== GTF3C4 Ral transcription factor IIIC subunit 4 in Sus scrofa [A0A8W4FJ34] ==

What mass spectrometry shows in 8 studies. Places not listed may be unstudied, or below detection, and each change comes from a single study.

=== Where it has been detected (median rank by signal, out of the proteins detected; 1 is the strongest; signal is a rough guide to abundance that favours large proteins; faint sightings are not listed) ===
granulosa cells  no. 1200 of 3700 (2 studies, 580 to 1800)
lung  no. 2900 of 6100 (1 study)
left ventricle  no. 2800 of 5000 (1 study)
pancreas  no. 3300 of 6500 (2 studies, 2800 to 3900)
right ventricle  no. 3100 of 5000 (1 study)
pancreatic ductal organoids  no. 4000 of 8300 (1 study)
left atrium  no. 3200 of 5200 (1 study)
right atrium  no. 3500 of 5200 (1 study)
anterior pituitary cells  no. 4500 of 6400 (1 study)